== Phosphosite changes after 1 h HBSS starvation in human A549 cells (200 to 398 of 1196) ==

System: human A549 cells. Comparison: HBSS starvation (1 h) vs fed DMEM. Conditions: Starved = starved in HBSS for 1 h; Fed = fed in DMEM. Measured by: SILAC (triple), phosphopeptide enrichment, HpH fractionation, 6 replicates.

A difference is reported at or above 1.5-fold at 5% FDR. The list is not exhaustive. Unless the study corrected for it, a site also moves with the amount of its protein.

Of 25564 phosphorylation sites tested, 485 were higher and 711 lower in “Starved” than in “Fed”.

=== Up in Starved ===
Plectin (PLEC T4030) [Q15149]: 3.4×, 6/6 agree; Transformation/transcription domain-associated protein (TRRAP S2051) [Q9Y4A5]: 3.4×, 6/6 agree; Receptor-type tyrosine-protein phosphatase eta (PTPRJ S1011) [Q12913]: 3.4×, 6/6 agree; Unconventional myosin-XVB (MYO15B S1502) [Q96JP2]: 3.4×, 6/6 agree; Double-stranded RNA-specific adenosine deaminase (ADAR S599) [P55265]: 3.4×, 6/6 agree; Protein phosphatase 1 regulatory subunit 12A (PPP1R12A S618) [O14974]: 3.3×, 5/5 agree; Neurabin-2 (PPP1R9B S100) [Q96SB3]: 3.3×, 6/6 agree; 26S proteasome non-ATPase regulatory subunit 11 (PSMD11 S14) [O00231]: 3.3×, 5/5 agree; Focal adhesion kinase 1 (PTK2 S16) [Q05397]: 3.3×, 4/4 agree; Nuclear receptor coactivator 3 (NCOA3 S636) [Q9Y6Q9]: 3.3×, 3/3 agree; Protein AHNAK2 (AHNAK2 S2336) [Q8IVF2]: 3.3×, 6/6 agree; WD repeat domain phosphoinositide-interacting protein 2 (WIPI2 S388) [Q9Y4P8]: 3.3×, 4/4 agree; Protein MTSS 2 (MTSS2 S456) [Q765P7]: 3.3×, 6/6 agree; Heat shock protein beta-1 (HSPB1 S82) [P04792]: 3.3×, 5/6 agree; Cysteine-rich protein 2 (CRIP2 S115) [P52943]: 3.3×, 5/5 agree.
DnaJ homolog subfamily C member 21 (DNAJC21 S523) [Q5F1R6]: 3.3×, 3/3 agree; MRG/MORF4L-binding protein (MRGBP S191) [Q9NV56]: 3.3×, 6/6 agree; Protein PAT1 homolog 1 (PATL1 S179) [Q86TB9]: 3.2×, 6/6 agree; Protein ITPRID2 (ITPRID2 S354) [P28290]: 3.2×, 5/5 agree; Inactive rhomboid protein 2 (RHBDF2 S129) [Q6PJF5]: 3.2×, 3/3 agree; DENN domain-containing protein 5A (DENND5A S193) [Q6IQ26]: 3.2×, 6/6 agree; Volume-regulated anion channel subunit LRRC8A (LRRC8A T215) [Q8IWT6]: 3.2×, 4/4 agree; Methyl-CpG-binding domain protein 3 (MBD3 S56) [O95983]: 3.2×, 4/4 agree; Ankyrin repeat domain-containing protein 11 (ANKRD11 S1792) [Q6UB99]: 3.2×, 6/6 agree; Protein AHNAK2 (AHNAK2 S466) [Q8IVF2]: 3.1×, 6/6 agree; SERPINE1 mRNA-binding protein 1 (SERBP1 S330) [Q8NC51]: 3.1×, 6/6 agree; LIM domain and actin-binding protein 1 (LIMA1 S369) [Q9UHB6]: 3.1×, 6/6 agree; Protein AHNAK2 (AHNAK2 S4046) [Q8IVF2]: 3.1×, 6/6 agree; 182 kDa tankyrase-1-binding protein (TNKS1BP1 S221) [Q9C0C2]: 3.1×, 6/6 agree; Protein LSM14 homolog A (LSM14A S178) [Q8ND56]: 3.1×, 6/6 agree.
Protein AHNAK2 (AHNAK2 S4472) [Q8IVF2]: 3.1×, 6/6 agree; Zinc finger CCCH domain-containing protein 13 (ZC3H13 S873) [Q5T200]: 3.1×, 4/4 agree; Ribosomal protein S6 kinase alpha-4 (RPS6KA4 T687) [O75676]: 3.1×, 5/5 agree; Protein AHNAK2 (AHNAK2 S1346) [Q8IVF2]: 3.1×, 6/6 agree; Probable helicase senataxin (SETX T2474) [Q7Z333]: 3.1×, 3/3 agree; GRB10-interacting GYF protein 1 (GIGYF1 S157) [O75420]: 3.1×, 6/6 agree; Small kinetochore-associated protein (KNSTRN S171) [Q9Y448]: 3×, 6/6 agree; Protein ITPRID2 (ITPRID2 S641) [P28290]: 3×, 6/6 agree; PH-interacting protein (PHIP S1315) [Q8WWQ0]: 3×, 6/6 agree; Arf-GAP with Rho-GAP domain, ANK repeat and PH domain-containing protein 3 (ARAP3 S1444) [Q8WWN8]: 3×, 5/6 agree; Spectrin alpha chain, non-erythrocytic 1 (SPTAN1 S1029) [Q13813]: 3×, 6/6 agree; Apoptotic chromatin condensation inducer in the nucleus (ACIN1 S710) [Q9UKV3]: 3×, 6/6 agree; Calcium/calmodulin-dependent protein kinase type II subunit gamma (CAMK2G S384) [Q13555]: 3×, 5/5 agree; Nucleoprotein TPR (TPR S2155) [P12270]: 3×, 6/6 agree; Spectrin alpha chain, non-erythrocytic 1 (SPTAN1 S1031) [Q13813]: 3×, 6/6 agree.
RB1-inducible coiled-coil protein 1 (RB1CC1 S1370) [Q8TDY2]: 3×, 6/6 agree; RecQ-mediated genome instability protein 1 (RMI1 S284) [Q9H9A7]: 3×, 6/6 agree; DENN domain-containing protein 4C (DENND4C S737) [Q5VZ89]: 3×, 5/5 agree; Sphingosine kinase 2 (SPHK2 S399) [Q9NRA0]: 3×, 5/5 agree; FLYWCH-type zinc finger-containing protein 1 (FLYWCH1 S715) [Q4VC44]: 3×, 3/3 agree; Protein ITPRID2 (ITPRID2 S352) [P28290]: 3×, 6/6 agree; Protein PRRC2B (PRRC2B S1185) [Q5JSZ5]: 3×, 5/6 agree; A-kinase anchor protein 13 (AKAP13 S2720) [Q12802]: 3×, 6/6 agree; Rho guanine nucleotide exchange factor 28 (ARHGEF28 S1538) [Q8N1W1]: 3×, 5/5 agree; Mitochondrial fission factor (MFF S155) [Q9GZY8]: 2.9×, 6/6 agree; Plectin (PLEC S1732) [Q15149]: 2.9×, 6/6 agree; Thymosin beta-4 (TMSB4X T34) [P62328]: 2.9×, 6/6 agree; Thyroid hormone receptor-associated protein 3 (THRAP3 S575) [Q9Y2W1]: 2.9×, 6/6 agree; Bromodomain-containing protein 8 (BRD8 S383) [Q9H0E9]: 2.9×, 6/6 agree; Trinucleotide repeat-containing gene 6C protein (TNRC6C S1218) [Q9HCJ0]: 2.9×, 5/5 agree.
Lysine-specific histone demethylase 2 (KDM1B S13) [Q8NB78]: 2.9×, 4/4 agree; Acetyl-coenzyme A transporter 1 (SLC33A1 S22) [O00400]: 2.9×, 5/6 agree; Neuroblast differentiation-associated protein AHNAK (AHNAK S379) [Q09666]: 2.9×, 6/6 agree; Protein FAM114A2 (FAM114A2 S209) [Q9NRY5]: 2.9×, 4/4 agree; Suppressor of cytokine signaling 6 (SOCS6 S18) [O14544]: 2.9×, 6/6 agree; tRNA (32-2'-O)-methyltransferase regulator THADA (THADA S1015) [Q6YHU6]: 2.8×, 5/5 agree; Choline-phosphate cytidylyltransferase A (PCYT1A S315) [P49585]: 2.8×, 6/6 agree; Catenin delta-1 (CTNND1 S879) [O60716]: 2.8×, 6/6 agree; Transmembrane protein 230 (TMEM230 S24) [Q96A57]: 2.8×, 6/6 agree; Protein AHNAK2 (AHNAK2 S589) [Q8IVF2]: 2.8×, 6/6 agree; Protein AHNAK2 (AHNAK2 S5714) [Q8IVF2]: 2.8×, 6/6 agree; Pleckstrin homology domain-containing family G member 3 (PLEKHG3 S433) [A1L390]: 2.8×, 5/5 agree; Cyclic AMP-dependent transcription factor ATF-4 (ATF4 S248) [P18848]: 2.8×, 3/3 agree; Monocarboxylate transporter 8 (SLC16A2 S8) [P36021]: 2.8×, 5/6 agree; Rho guanine nucleotide exchange factor 16 (ARHGEF16 S208) [Q5VV41]: 2.8×, 6/6 agree.
Chromosome alignment-maintaining phosphoprotein 1 (CHAMP1 S471) [Q96JM3]: 2.8×, 6/6 agree; GTPase-activating protein and VPS9 domain-containing protein 1 (GAPVD1 S902) [Q14C86]: 2.8×, 5/6 agree; Phosphatidylinositol-3-phosphate phosphatase MTMR1 (MTMR1 S43) [Q13613]: 2.8×, 6/6 agree; Microtubule-associated serine/threonine-protein kinase 2 (MAST2 S1429) [Q6P0Q8]: 2.8×, 5/5 agree; BCAS3 microtubule associated cell migration factor (BCAS3 S480) [Q9H6U6]: 2.7×, 6/6 agree; Protein ITPRID2 (ITPRID2 S591) [P28290]: 2.7×, 5/5 agree; Nuclear autoantigenic sperm protein (NASP T390) [P49321]: 2.7×, 6/6 agree; SLIT-ROBO Rho GTPase-activating protein 1 (SRGAP1 S940) [Q7Z6B7]: 2.7×, 5/6 agree; Receptor-type tyrosine-protein phosphatase F (PTPRF S1305) [P10586]: 2.7×, 5/5 agree; LIM domain and actin-binding protein 1 (LIMA1 S365) [Q9UHB6]: 2.7×, 6/6 agree; Death-inducer obliterator 1 (DIDO1 S1456) [Q9BTC0]: 2.7×, 6/6 agree; Annexin A2 (ANXA2 S2) [P07355]: 2.7×, 5/5 agree; Pericentriolar material 1 protein (PCM1 S93) [Q15154]: 2.7×, 6/6 agree; GRAM domain-containing protein 2B (GRAMD2B S71) [Q96HH9]: 2.7×, 4/4 agree; Sister chromatid cohesion protein PDS5 homolog B (PDS5B S1162) [Q9NTI5]: 2.7×, 6/6 agree.
Probable E3 ubiquitin-protein ligase HERC1 (HERC1 S1491) [Q15751]: 2.7×, 5/6 agree; Disks large-associated protein 4 (DLGAP4 S973) [Q9Y2H0]: 2.7×, 6/6 agree; Bcl-2-associated transcription factor 1 (BCLAF1 S262) [Q9NYF8]: 2.7×, 4/4 agree; Dihydropyrimidinase-related protein 2 (DPYSL2 S542) [Q16555]: 2.7×, 5/5 agree; Astrocytic phosphoprotein PEA-15 (PEA15 S116) [Q15121]: 2.7×, 6/6 agree; B-cell CLL/lymphoma 9-like protein (BCL9L S118) [Q86UU0]: 2.7×, 6/6 agree; Pleckstrin homology domain-containing family A member 2 (PLEKHA2 S314) [Q9HB19]: 2.7×, 4/4 agree; Protein AHNAK2 (AHNAK2 S753) [Q8IVF2]: 2.7×, 6/6 agree; Nucleosome-remodeling factor subunit BPTF (BPTF S1310) [Q12830]: 2.7×, 6/6 agree.

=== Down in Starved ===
Proliferation marker protein Ki-67 (MKI67 T2773) [P46013]: 2.9×, 3/3 agree; Chromobox protein homolog 5 (CBX5 S13) [P45973]: 2.9×, 3/3 agree; Myc proto-oncogene protein (MYC S21) [P01106]: 2.9×, 6/6 agree; Ubiquitin carboxyl-terminal hydrolase 53 (USP53 S492) [Q70EK8]: 2.8×, 5/5 agree; La-related protein 1 (LARP1 T785) [Q6PKG0]: 2.8×, 6/6 agree; Serine/threonine-protein kinase ULK1 (ULK1 S477 and/or S479) [O75385]: 2.8×, 6/6 agree; Delta(14)-sterol reductase LBR (LBR T118) [Q14739]: 2.8×, 6/6 agree; BLOC-3 complex member HPS4 (HPS4 S355) [Q9NQG7]: 2.8×, 6/6 agree; Splicing factor, proline- and glutamine-rich (SFPQ S33) [P23246]: 2.8×, 6/6 agree; Msx2-interacting protein (SPEN T1946) [Q96T58]: 2.8×, 5/5 agree; Proliferation marker protein Ki-67 (MKI67 T1476) [P46013]: 2.8×, 6/6 agree; La-related protein 1 (LARP1 T782) [Q6PKG0]: 2.8×, 6/6 agree; Proliferation marker protein Ki-67 (MKI67 T1801) [P46013]: 2.8×, 6/6 agree; Proliferation marker protein Ki-67 (MKI67 T1557) [P46013]: 2.7×, 6/6 agree; Proliferation marker protein Ki-67 (MKI67 T2389) [P46013]: 2.7×, 6/6 agree; Proline-rich protein 11 (PRR11 S344) [Q96HE9]: 2.7×, 4/4 agree; Protein ELYS (AHCTF1 S2120) [Q8WYP5]: 2.7×, 6/6 agree; Proliferation marker protein Ki-67 (MKI67 S1291) [P46013]: 2.7×, 6/6 agree.
Proliferation marker protein Ki-67 (MKI67 S264) [P46013]: 2.7×, 5/5 agree; Nucleophosmin (NPM1 T234) [P06748]: 2.7×, 3/3 agree; Integrin beta-4 (ITGB4 Y1492) [P16144]: 2.7×, 3/3 agree; Proliferation marker protein Ki-67 (MKI67 T2328) [P46013]: 2.7×, 5/5 agree; Proliferation marker protein Ki-67 (MKI67 T1485) [P46013]: 2.7×, 4/4 agree; Ribosomal L1 domain-containing protein 1 (RSL1D1 T415) [O76021]: 2.7×, 5/5 agree; Proliferation marker protein Ki-67 (MKI67 S1329) [P46013]: 2.7×, 6/6 agree; Torsin-1A-interacting protein 1 (TOR1AIP1 S186) [Q5JTV8]: 2.7×, 4/4 agree; Proliferation marker protein Ki-67 (MKI67 T1540) [P46013]: 2.7×, 3/3 agree; Proliferation marker protein Ki-67 (MKI67 T761) [P46013]: 2.7×, 5/5 agree; Serine/threonine-protein kinase tousled-like 1 (TLK1 S94) [Q9UKI8]: 2.7×, 6/6 agree; Neuroblast differentiation-associated protein AHNAK (AHNAK T638) [Q09666]: 2.7×, 6/6 agree; Serine/threonine-protein kinase PRP4 homolog (PRP4K S580) [Q13523]: 2.7×, 6/6 agree; Activated RNA polymerase II transcriptional coactivator p15 (SUB1 S17) [P53999]: 2.7×, 5/6 agree; 3-hydroxy-3-methylglutaryl-coenzyme A reductase (HMGCR S356) [P04035]: 2.6×, 6/6 agree; LLGL scribble cell polarity complex component 2 (LLGL2 S1000) [Q6P1M3]: 2.6×, 6/6 agree; Myb-related protein B (MYBL2 T520) [P10244]: 2.6×, 5/5 agree; Forkhead box protein K1 (FOXK1 S243) [P85037]: 2.6×, 6/6 agree.
Protein SCAF11 (SCAF11 S1457) [Q99590]: 2.6×, 4/4 agree; Anillin (ANLN T194) [Q9NQW6]: 2.6×, 4/4 agree; SUN domain-containing protein 1 (SUN1 S48) [O94901]: 2.6×, 6/6 agree; NADH dehydrogenase [ubiquinone] 1 beta subcomplex subunit 7 (NDUFB7 S73) [P17568]: 2.6×, 4/4 agree; Poly(rC)-binding protein 1 (PCBP1 S262) [Q15365]: 2.6×, 5/5 agree; Rab11 family-interacting protein 5 (RAB11FIP5 S361) [Q9BXF6]: 2.6×, 3/3 agree; Amyloid-beta A4 precursor protein-binding family A member 2 (APBA2 S11) [Q99767]: 2.6×, 4/4 agree; Synaptotagmin-17 (SYT17 S118) [Q9BSW7]: 2.6×, 4/4 agree; Condensin complex subunit 3 (NCAPG T931) [Q9BPX3]: 2.6×, 6/6 agree; Proliferation marker protein Ki-67 (MKI67 T1327) [P46013]: 2.6×, 6/6 agree; Ankyrin repeat and LEM domain-containing protein 2 (ANKLE2 S778) [Q86XL3]: 2.6×, 3/3 agree; DNA topoisomerase 2-alpha (TOP2A S1504) [P11388]: 2.6×, 3/3 agree; ADP-ribosylation factor-like protein 6-interacting protein 6 (ARL6IP6 S60) [Q8N6S5]: 2.6×, 6/6 agree; Osteopontin (SPP1 S62) [P10451]: 2.6×, 6/6 agree; Transmembrane protein 209 (TMEM209 S228) [Q96SK2]: 2.6×, 5/5 agree; Proliferation marker protein Ki-67 (MKI67 T2325) [P46013]: 2.6×, 6/6 agree; Proliferation marker protein Ki-67 (MKI67 T1233) [P46013]: 2.6×, 6/6 agree; ADP-ribosylation factor-like protein 6-interacting protein 6 (ARL6IP6 S65) [Q8N6S5]: 2.6×, 6/6 agree.
Nuclear envelope pore membrane protein POM 121 (POM121 S314) [Q96HA1]: 2.6×, 6/6 agree; Inner nuclear membrane protein Man1 (LEMD3 T209) [Q9Y2U8]: 2.6×, 6/6 agree; Rho GTPase-activating protein 21 (ARHGAP21 S616) [Q5T5U3]: 2.6×, 6/6 agree; Eukaryotic translation initiation factor 5B (EIF5B T303) [O60841]: 2.5×, 3/3 agree; Osteopontin (SPP1 S63) [P10451]: 2.5×, 6/6 agree; Inner nuclear membrane protein Man1 (LEMD3 S27) [Q9Y2U8]: 2.5×, 6/6 agree; Proliferation marker protein Ki-67 (MKI67 T1923) [P46013]: 2.5×, 6/6 agree; Nectin-2 (NECTIN2 T459) [Q92692]: 2.5×, 6/6 agree; La-related protein 1 (LARP1 T788) [Q6PKG0]: 2.5×, 6/6 agree; ORC ubiquitin ligase 1 (OBI1 S526) [Q5W0B1]: 2.5×, 6/6 agree; Protein transport protein Sec61 subunit beta (SEC61B T5) [P60468]: 2.5×, 5/5 agree; mRNA decay activator protein ZFP36L1 (ZFP36L1 S90) [Q07352]: 2.5×, 3/3 agree; UV radiation resistance-associated gene protein (UVRAG S550) [Q9P2Y5]: 2.5×, 3/3 agree; Rho GTPase-activating protein 11A (ARHGAP11A S484) [Q6P4F7]: 2.5×, 5/5 agree; Shugoshin 2 (SGO2 S1181) [Q562F6]: 2.5×, 4/4 agree; Uncharacterized protein KIAA1671 (KIAA1671 S52 and/or S56) [Q9BY89]: 2.5×, 3/3 agree; Polymerase delta-interacting protein 3 (POLDIP3 S385) [Q9BY77]: 2.5×, 4/4 agree; Vasculin (GPBP1 S381) [Q86WP2]: 2.5×, 6/6 agree.
Oxysterol-binding protein-related protein 8 (OSBPL8 S91) [Q9BZF1]: 2.5×, 5/5 agree; Proliferation marker protein Ki-67 (MKI67 T2212) [P46013]: 2.5×, 6/6 agree; Protein ENL (MLLT1 S361) [Q03111]: 2.5×, 3/3 agree; Proline-rich protein 11 (PRR11 S307) [Q96HE9]: 2.5×, 6/6 agree; Biorientation of chromosomes in cell division protein 1-like 1 (BOD1L1 S2954) [Q8NFC6]: 2.5×, 4/4 agree; Spindle and kinetochore-associated protein 3 (SKA3 T217) [Q8IX90]: 2.5×, 4/4 agree; Rapamycin-insensitive companion of mTOR (RICTOR T1135) [Q6R327]: 2.5×, 5/5 agree; Ankyrin repeat and LEM domain-containing protein 2 (ANKLE2 S512) [Q86XL3]: 2.5×, 6/6 agree; Proliferation marker protein Ki-67 (MKI67 T1315) [P46013]: 2.5×, 6/6 agree; RNA-binding motif, single-stranded-interacting protein 2 (RBMS2 S285) [Q15434]: 2.5×, 3/3 agree; Zinc finger CCCH domain-containing protein 4 (ZC3H4 S1275) [Q9UPT8]: 2.5×, 6/6 agree; Amyloid-beta A4 precursor protein-binding family A member 2 (APBA2 S480) [Q99767]: 2.5×, 6/6 agree; Proliferation marker protein Ki-67 (MKI67 T1111) [P46013]: 2.5×, 6/6 agree; Targeting protein for Xklp2 (TPX2 S125) [Q9ULW0]: 2.5×, 6/6 agree; Inner nuclear membrane protein Man1 (LEMD3 S352) [Q9Y2U8]: 2.5×, 5/5 agree; Rho GTPase-activating protein 11A (ARHGAP11A S868) [Q6P4F7]: 2.5×, 6/6 agree; Transcription factor RelB (RELB S37) [Q01201]: 2.5×, 4/4 agree; E3 ubiquitin-protein ligase Mdm2 (MDM2 S166) [Q00987]: 2.5×, 6/6 agree.
Denticleless protein homolog (DTL T429) [Q9NZJ0]: 2.5×, 6/6 agree; Protein PRRC2C (PRRC2C S2686) [Q9Y520]: 2.5×, 6/6 agree; Proliferation marker protein Ki-67 (MKI67 T543) [P46013]: 2.5×, 6/6 agree; Proliferation marker protein Ki-67 (MKI67 T1298) [P46013]: 2.5×, 3/3 agree; Serine/threonine-protein kinase ULK1 (ULK1 T660) [O75385]: 2.4×, 6/6 agree; Eukaryotic translation initiation factor 4 gamma 1 (EIF4G1 T205) [Q04637]: 2.4×, 6/6 agree; Proliferation marker protein Ki-67 (MKI67 S411) [P46013]: 2.4×, 6/6 agree; Zinc finger protein 592 (ZNF592 S529) [Q92610]: 2.4×, 3/3 agree; Calmin (CLMN S449) [Q96JQ2]: 2.4×, 6/6 agree; Poly(rC)-binding protein 2 (PCBP2 S272) [Q15366]: 2.4×, 6/6 agree.